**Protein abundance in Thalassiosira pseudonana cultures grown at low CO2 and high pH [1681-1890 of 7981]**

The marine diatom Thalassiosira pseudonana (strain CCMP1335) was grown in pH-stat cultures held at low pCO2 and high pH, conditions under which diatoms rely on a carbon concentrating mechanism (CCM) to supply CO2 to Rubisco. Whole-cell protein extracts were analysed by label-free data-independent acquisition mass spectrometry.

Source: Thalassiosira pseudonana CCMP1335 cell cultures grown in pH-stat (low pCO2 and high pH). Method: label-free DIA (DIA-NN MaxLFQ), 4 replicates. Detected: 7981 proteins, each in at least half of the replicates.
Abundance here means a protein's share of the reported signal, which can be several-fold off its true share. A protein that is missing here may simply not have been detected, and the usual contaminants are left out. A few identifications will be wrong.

D-lactate dehydrogenase (THAPSDRAFT_33104) [B8BXT5]: 59 ppm; 50S ribosomal protein L19, chloroplastic (THAPSDRAFT_261205) [B8BTE2]: 59 ppm; DM2 domain-containing protein (THAPSDRAFT_3693) [B8BYH9]: 59 ppm; Uncharacterized protein (THAPSDRAFT_3241) [B8BX80]: 59 ppm; Uncharacterized protein (THAPSDRAFT_22750) [B8C2Y8]: 59 ppm; Aminoglycoside phosphotransferase domain-containing protein (THAPSDRAFT_21349) [B8BUU6]: 59 ppm; 3-hydroxyisobutyryl-CoA hydrolase (THAPSDRAFT_24503) [B8CAF1]: 59 ppm; Molybdate-anion transporter (THAPSDRAFT_30972) [B8BSC8]: 59 ppm; SCP domain-containing protein (THAPSDRAFT_20786) [B8BQN4]: 59 ppm; Deoxyuridine 5'-triphosphate nucleotidohydrolase (THAPSDRAFT_28317) [B8C2V4]: 59 ppm; Uncharacterized protein (THAPSDRAFT_25147) [B8LCM8]: 58 ppm; leucine--tRNA ligase (LEUS) [B8BX36]: 58 ppm; DOT1 domain-containing protein (THAPSDRAFT_1305) [B8BQJ6]: 58 ppm; pyridoxal kinase (THAPSDRAFT_260906) [B8BQL8]: 58 ppm.
NADP-dependent oxidoreductase domain-containing protein (THAPSDRAFT_22197) [B8BZ07]: 58 ppm; Uncharacterized protein (THAPSDRAFT_261637) [B8BWU8]: 58 ppm; DNA-directed RNA polymerases I and III subunit RPAC1 (THAPSDRAFT_42412) [B8CCH8]: 58 ppm; Cyclin-dependent kinase 2 homolog (CDK1) [B8BWY0]: 58 ppm; T-complex protein 1 subunit delta (THAPSDRAFT_24084) [B8C8Q4]: 58 ppm; SCD domain-containing protein (THAPSDRAFT_24333) [B8LBX7]: 58 ppm; 2'-phosphotransferase (THAPSDRAFT_22854) [B8C3I3]: 58 ppm; Uncharacterized protein (THAPSDRAFT_21865) [B8BYG1]: 58 ppm; RRM domain-containing protein (THAPSDRAFT_261569) [B8BVQ4]: 58 ppm; Uncharacterized protein (THAPSDRAFT_21414) [B8BV60]: 58 ppm; Uncharacterized protein (THAPSDRAFT_10724) [B8CEC3]: 58 ppm; Uncharacterized protein (THAPSDRAFT_2314) [B8BU05]: 58 ppm; t-SNARE coiled-coil homology domain-containing protein (THAPSDRAFT_11103) [B8LD27]: 57 ppm; Mevalonate kinase (THAPSDRAFT_2376) [B8BU66]: 57 ppm.
Glutamate--cysteine ligase (THAPSDRAFT_13064) [B8C6A7]: 57 ppm; UDP-glucose 4-epimerase (GALE2) [B8C282]: 57 ppm; Uncharacterized protein (THAPSDRAFT_20602) [B8BSY8]: 57 ppm; Uncharacterized protein (THAPSDRAFT_23820) [B8C7A1]: 57 ppm; rRNA methyltransferase 1, mitochondrial (THAPSDRAFT_264345) [B8CDS4]: 57 ppm; Uncharacterized protein (THAPSDRAFT_10616) [B8CE17]: 57 ppm; Uncharacterized protein (THAPSDRAFT_32459) [B8BVQ1]: 57 ppm; Methionine aminopeptidase (MAP1) [B8BYT9]: 57 ppm; Cullin family-like protein (cul1) [B8CER2]: 57 ppm; DUF4336 domain-containing protein (THAPSDRAFT_8675) [B8LBQ1]: 57 ppm; Photosystem II reaction center Psb28 protein (psbW) [B8C304]: 57 ppm; Tim44-like protein (THAPSDRAFT_262136) [B8BZ52]: 57 ppm; Uncharacterized protein (THAPSDRAFT_11789) [B8CFJ8]: 56 ppm; Uncharacterized protein (THAPSDRAFT_25635) [B8CEU7]: 56 ppm.
Uncharacterized protein (THAPSDRAFT_8031) [B8C875]: 56 ppm; Sm domain-containing protein (THAPSDRAFT_32314) [B8BUU1]: 56 ppm; peptidylprolyl isomerase (THAPS_10847) [B5YLN9]: 56 ppm; USP domain-containing protein (THAPSDRAFT_24035) [B8C8H1]: 56 ppm; C2 domain-containing protein (THAPSDRAFT_13877) [B8CDF3]: 56 ppm; DUF1995 domain-containing protein (THAPSDRAFT_7583) [B8C6X7]: 56 ppm; VPS9 domain-containing protein (THAPSDRAFT_22869) [B8C3M4]: 56 ppm; Uncharacterized protein (THAPSDRAFT_10417) [B8LCK9]: 56 ppm; Elongation factor Ts 2, mitochondrial (THAPSDRAFT_9318) [B8CAZ5]: 56 ppm; GTP cyclohydrolase II (THAPSDRAFT_268695) [B8BZE2]: 56 ppm; monogalactosyldiacylglycerol synthase (THAPS_263200) [B5YN68]: 56 ppm; Nuclear cap-binding protein subunit 1 (THAPSDRAFT_11666) [B8CF74]: 56 ppm; Autophagy-related protein 3 (THAPS_35360) [B5YNA8]: 56 ppm; Uncharacterized protein (THAPSDRAFT_12943) [B8BT93]: 56 ppm.
DUF3598 domain-containing protein (THAPSDRAFT_2965) [B8BVV3]: 56 ppm; uracil phosphoribosyltransferase (THAPSDRAFT_24488) [B8CAC1]: 56 ppm; Flavodoxin-like domain-containing protein (THAPSDRAFT_28635) [B8C5W0]: 56 ppm; Uncharacterized protein (THAPSDRAFT_21050) [B8BS87]: 56 ppm; Phytanoyl-CoA dioxygenase (THAPSDRAFT_11213) [B8LDD5]: 56 ppm; HSF-type DNA-binding domain-containing protein (HSF10) [B8C1V9]: 56 ppm; Calcineurin-like phosphoesterase domain-containing protein (THAPSDRAFT_bd1890) [B8LEP1]: 56 ppm; 50S ribosomal protein L33 (THAPSDRAFT_41211) [B8C4K1]: 56 ppm; SGNH hydrolase-type esterase domain-containing protein (THAPSDRAFT_9880) [B8CCJ4]: 56 ppm; Uncharacterized protein (THAPSDRAFT_7679) [B8C777]: 55 ppm; Glutamate dehydrogenase (THAPSDRAFT_268335) [B8BVC6]: 55 ppm; Peptidase M14 domain-containing protein (THAPSDRAFT_263787) [B8LBX2]: 55 ppm; Divinyl chlorophyllide a 8-vinyl-reductase, chloroplastic (THAPSDRAFT_270316) [B8BXU7]: 55 ppm; Plastid lipid-associated protein/fibrillin conserved domain-containing protein (THAPSDRAFT_5555) [B8C387]: 55 ppm.
J domain-containing protein (THAPSDRAFT_11286) [B8LDL1]: 55 ppm; Carboxyl-terminal protease (THAPSDRAFT_261102) [B8BRY2]: 55 ppm; Cyclin putative cyclin (THAPSDRAFT_33513) [B8BZQ6]: 55 ppm; Translin (THAPSDRAFT_12011) [B8CG74]: 55 ppm; Uncharacterized protein (THAPSDRAFT_7878) [B8C7S5]: 55 ppm; Ubiquitin activating enzyme 2 (UBA2) [B8BZK3]: 55 ppm; Uncharacterized protein (THAPSDRAFT_270329) [B8CDL1]: 55 ppm; Endonuclease/exonuclease/phosphatase domain-containing protein (THAPSDRAFT_24355) [B8LC23]: 55 ppm; Uncharacterized protein (THAPSDRAFT_41583) [B8C737]: 55 ppm; ArsA/GET3 Anion-transporting ATPase-like domain-containing protein (THAPSDRAFT_1704) [B8BRP8]: 55 ppm; ABC transporter (THAPSDRAFT_270120) [B8CG79]: 55 ppm; Mitochondrial alternative oxidase (AOX2) [B8CF38]: 55 ppm; Ftsh-like protein (THAPSDRAFT_263726) [B8C8S9]: 55 ppm; Uncharacterized protein (THAPSDRAFT_7953) [B8C800]: 55 ppm.
acetyl-CoA C-acyltransferase (THAPSDRAFT_3627) [B8BYB3]: 55 ppm; HPP transmembrane region domain-containing protein (THAPSDRAFT_20832) [B8BQY8]: 55 ppm; Uncharacterized protein (THAPSDRAFT_24729) [B8CBV1]: 55 ppm; Methyltransferase domain-containing protein (THAPSDRAFT_25468) [B8LD54]: 55 ppm; TauD/TfdA-like domain-containing protein (THAPS_7329) [B5YP02]: 55 ppm; Pentacotripeptide-repeat region of PRORP domain-containing protein (THAPSDRAFT_24332) [B8LBX6]: 55 ppm; Uncharacterized protein (THAPSDRAFT_22031) [B8BWK0]: 54 ppm; peptidylprolyl isomerase (THAPSDRAFT_41658) [B8C7M8]: 54 ppm; Large ribosomal subunit protein uL3m (THAPSDRAFT_35780) [B8C6P6]: 54 ppm; histidinol-phosphate transaminase (THAPSDRAFT_26560) [B8BPZ8]: 54 ppm; Riboflavin synthase (THAPSDRAFT_32510) [B8BU74]: 54 ppm; Plastid lipid-associated protein/fibrillin conserved domain-containing protein (THAPSDRAFT_1819) [B8BS12]: 54 ppm; Nucleolar GTP-binding protein 2 (THAPSDRAFT_34729) [B8C4S3]: 54 ppm; ATP-grasp domain-containing protein (THAPS_23407) [B5YML2]: 54 ppm.
Amine oxidase domain-containing protein (THAPS_25361) [B5YLS3]: 54 ppm; inorganic diphosphatase (THAPSDRAFT_5188) [B8C276]: 54 ppm; ABC transporter (THAPSDRAFT_261690) [B8BX45]: 54 ppm; Large ribosomal subunit protein mL49 (THAPS_23405) [B5YMK6]: 54 ppm; Uncharacterized protein (THAPSDRAFT_25306) [B8CED2]: 54 ppm; Uncharacterized protein (THAPSDRAFT_bd1884) [B8LEN4]: 54 ppm; RRM domain-containing protein (THAPSDRAFT_22840) [B8C3F8]: 54 ppm; Peptide deformylase (PDF1) [B8BSA6]: 54 ppm; Sec1-family transport protein (THAPSDRAFT_33072) [B8BYI3]: 54 ppm; MJ1316 RNA cyclic group end recognition domain-containing protein (THAPS_23492) [B5YN67]: 54 ppm; Glucosidase II subunit alpha (EXG1) [B5YMK8]: 54 ppm; Uncharacterized protein (THAPSDRAFT_24584) [B8CAX9]: 54 ppm; Uncharacterized protein (THAPSDRAFT_20808) [B8BQS9]: 54 ppm; SAP domain-containing protein (THAPSDRAFT_20626) [B8BT45]: 53 ppm.
Uncharacterized protein (THAPSDRAFT_1512) [B8BR59]: 53 ppm; Amine oxidase domain-containing protein (THAPSDRAFT_25059) [B8CDM7]: 53 ppm; Uncharacterized protein (THAPSDRAFT_9240) [B8CAR6]: 53 ppm; Glycoside hydrolase family 5 domain-containing protein (THAPSDRAFT_25507) [B8LDK2]: 53 ppm; 3-oxo-5-alpha-steroid 4-dehydrogenase C-terminal domain-containing protein (THAPSDRAFT_33911) [B8BZJ2]: 53 ppm; RRM domain-containing protein (THAPSDRAFT_22690) [B8C2M8]: 53 ppm; Vesicle-fusing ATPase (THAPSDRAFT_3575) [B8BY63]: 53 ppm; Amine oxidase domain-containing protein (THAPSDRAFT_21847) [B8BYC7]: 53 ppm; Uncharacterized protein (THAPSDRAFT_21374) [B8BV01]: 53 ppm; U6 snRNA-associated Sm-like protein LSm1 (LSM1) [B5YN43]: 53 ppm; ATP synthase epsilon chain, chloroplastic (atpE) [A0T0R7]: 53 ppm; SAP domain-containing protein (THAPSDRAFT_3621) [B8BYA7]: 53 ppm; Carnitine/acylcarnitine translocase (CAT1_1) [B8BSN4]: 53 ppm; Sideroflexin 5 (THAPSDRAFT_28704) [B8C674]: 53 ppm.
Alpha-type protein kinase domain-containing protein (THAPSDRAFT_10457) [B8LCQ0]: 53 ppm; DUF493 domain-containing protein (THAPSDRAFT_268300) [B8BUV8]: 53 ppm; proline--tRNA ligase (THAPSDRAFT_32053) [B8BV30]: 53 ppm; Uncharacterized protein (THAPSDRAFT_24997) [B8CDC9]: 53 ppm; DUF4168 domain-containing protein (THAPSDRAFT_10270) [B8CDN8]: 53 ppm; aspartyl aminopeptidase (THAPSDRAFT_34170) [B8C2U4]: 53 ppm; Importin beta-1 subunit-like protein (THAPSDRAFT_12810) [B8C0H0]: 52 ppm; 19kDa subunit of RNA polymerase (THAPSDRAFT_6383) [B8C460]: 52 ppm; Cytochrome b5 heme-binding domain-containing protein (THAPSDRAFT_262148) [B8BZ77]: 52 ppm; ABC transporter domain-containing protein (THAPSDRAFT_23811) [B8C780]: 52 ppm; CRAL-TRIO domain-containing protein (THAPSDRAFT_262671) [B8C404]: 52 ppm; D-isomer specific 2-hydroxyacid dehydrogenase NAD-binding domain-containing protein (THAPSDRAFT_35871) [B8C771]: 52 ppm; DRTGG domain-containing protein (THAPSDRAFT_5687) [B8C3L8]: 52 ppm; PABS domain-containing protein (THAPSDRAFT_267946) [B8BT53]: 52 ppm.
Sulfotransferase domain-containing protein (THAPS_6980) [B5YN09]: 52 ppm; Large ribosomal subunit protein mL53 (THAPSDRAFT_5224) [B8C2B5]: 52 ppm; S-adenosylmethionine-dependent methyltransferase domain-containing protein (THAPSDRAFT_269434) [B8C8C5]: 52 ppm; Uncharacterized protein (THAPSDRAFT_bd1863) [B8LEJ5]: 52 ppm; RRM domain-containing protein (THAPSDRAFT_23218) [B8C468]: 52 ppm; Member of the clp superfamily, large regulatory subunit (clpA) [B5YLI2]: 52 ppm; CRAL-TRIO domain-containing protein (THAPSDRAFT_1711) [B8BRQ5]: 52 ppm; Ca2+-dependent membrane-binding protein annexin (THAPSDRAFT_268316) [B8BV10]: 52 ppm; Glycosyltransferase 2-like domain-containing protein (THAPSDRAFT_32016) [B8BUA3]: 52 ppm; Rieske domain-containing protein (THAPSDRAFT_10571) [B8CDX3]: 52 ppm; glycine--tRNA ligase (THAPSDRAFT_268398) [B8BW29]: 51 ppm; Uncharacterized protein (THAPSDRAFT_23306) [B8C4N1]: 51 ppm; WD40-repeat protein (THAPSDRAFT_268252) [B8BU98]: 51 ppm; SAP domain-containing protein (THAPSDRAFT_22114) [B8C137]: 51 ppm.
methylmalonate-semialdehyde dehydrogenase (CoA acylating) (THAPSDRAFT_10541) [B8CDU2]: 51 ppm; Uncharacterized protein (THAPSDRAFT_12088) [B8CGF2]: 51 ppm; mRNA-decapping enzyme C-terminal domain-containing protein (THAPSDRAFT_4253) [B8C1C7]: 51 ppm; Uncharacterized protein (THAPSDRAFT_22583) [B8C1Y6]: 51 ppm; Methyltransferase type 11 domain-containing protein (THAPSDRAFT_2036) [B8BSM6]: 51 ppm; Uncharacterized protein (THAPSDRAFT_7863) [B8C7R0]: 51 ppm; Uncharacterized protein (THAPSDRAFT_6203) [B8C5V5]: 51 ppm; Uncharacterized protein (THAPSDRAFT_1376) [B8BQR9]: 51 ppm; Queuine tRNA ribosyltransferase (THAPSDRAFT_36917) [B8CAM0]: 51 ppm; GAF domain-containing protein (THAPSDRAFT_22852) [B8C3I0]: 51 ppm; Tyrosine specific protein phosphatases domain-containing protein (THAPSDRAFT_21489) [B8BVJ2]: 51 ppm; Ubiquitin conjugating enzyme (THAPSDRAFT_34838) [B8C4V8]: 51 ppm; Ubiquitin-like domain-containing protein (THAPSDRAFT_25496) [B8LDG8]: 51 ppm; Rna-binding protein (THAPSDRAFT_261885) [B8BYM7]: 51 ppm.
Uncharacterized protein (THAPSDRAFT_5824) [B8C403]: 51 ppm; Fibronectin type-III domain-containing protein (THAPSDRAFT_23247) [B8C4C0]: 51 ppm; Uncharacterized protein (THAPSDRAFT_21397) [B8BV35]: 51 ppm; Lipoyl-binding domain-containing protein (THAPSDRAFT_6413) [B8C489]: 51 ppm; DNA primase (THAPSDRAFT_37328) [B8CCN9]: 51 ppm; NAD(P)-binding domain-containing protein (THAPSDRAFT_269557) [B8LBQ0]: 51 ppm; Nucleosome assembly protein (THAPS_38073) [B5YM38]: 51 ppm; Orc1-like AAA ATPase domain-containing protein (THAPSDRAFT_1870) [B8BS60]: 51 ppm; Alanine aminotransferase, aminotransferase class I (ALAT_2) [B5YN17]: 51 ppm; AAA+ ATPase domain-containing protein (THAPS_41306) [B5YMP7]: 51 ppm; ATP synthase alpha chain (THAPSDRAFT_bd381) [B8LDX8]: 51 ppm; Ribonuclease (THAPSDRAFT_12859) [B8C1F9]: 51 ppm; Methyltransferase type 11 domain-containing protein (THAPSDRAFT_9855) [B8CCH1]: 51 ppm; Microsomal omega-6 fatty acid desaturase (DES9) [B8BWX9]: 51 ppm.
Uncharacterized protein (THAPSDRAFT_24464) [B8CA84]: 51 ppm; Chitin-binding type-2 domain-containing protein (THAPSDRAFT_6372) [B8C449]: 51 ppm; V-type H-ATPase subunit H (THAPS_263135) [B5YMR4]: 50 ppm; Guanylate kinase-like domain-containing protein (THAPS_23507) [B5YN95]: 50 ppm; Dihydroorotase, mitochondrial (THAPSDRAFT_27776) [B8C1A0]: 50 ppm; Dihydropteridine reductase (THAPSDRAFT_269710) [B8CBV4]: 50 ppm; Helicase-associated domain-containing protein (THAPSDRAFT_25111) [B8LCF0]: 50 ppm; DUF4079 domain-containing protein (THAPSDRAFT_33701) [B8BZ55]: 50 ppm; Endoplasmic reticulum oxidoreductin 1 (THAPSDRAFT_22890) [B8C3R5]: 50 ppm; acyl-CoA oxidase (AOX1_1) [B8CA48]: 50 ppm; Sulfotransferase domain-containing protein (THAPSDRAFT_21613) [B8BWX6]: 50 ppm; SAP domain-containing protein (THAPSDRAFT_2921) [B8BVQ7]: 50 ppm; Uncharacterized protein (THAPS_6727) [B5YMB0]: 50 ppm; Uncharacterized protein (THAPSDRAFT_25012) [B8CDG0]: 50 ppm.
AP complex subunit sigma (THAPSDRAFT_33667) [B8C1H0]: 50 ppm; 2Fe-2S ferredoxin-type domain-containing protein (THAPSDRAFT_22712) [B8C2R5]: 50 ppm; Mitochondrial import inner membrane translocase subunit TIM50 (THAPSDRAFT_17006) [B8C0K7]: 50 ppm; Atp-depedent helicase (THAPSDRAFT_14597) [B8C1F2]: 50 ppm; Uncharacterized protein (THAPSDRAFT_2435) [B8BUC8]: 50 ppm; Uncharacterized protein (THAPSDRAFT_264188) [B8CCK5]: 50 ppm; AP2/ERF domain-containing protein (THAPSDRAFT_22620) [B8C252]: 50 ppm; Nucleolar protein 9 (THAPSDRAFT_22448) [B8C0F4]: 50 ppm; Uncharacterized protein (THAPSDRAFT_1539) [B8BR85]: 50 ppm; Phospholipid/glycerol acyltransferase domain-containing protein (THAPSDRAFT_270373) [B8C9T8]: 50 ppm; Uncharacterized protein (THAPSDRAFT_6564) [B8C4P1]: 50 ppm; Transmembrane protein (THAPS_23571) [B5YNL0]: 50 ppm; RRM domain-containing protein (THAPSDRAFT_20086) [B8BQ33]: 50 ppm; AAA+ ATPase domain-containing protein (THAPSDRAFT_bd1455) [B8LEX1]: 49 ppm.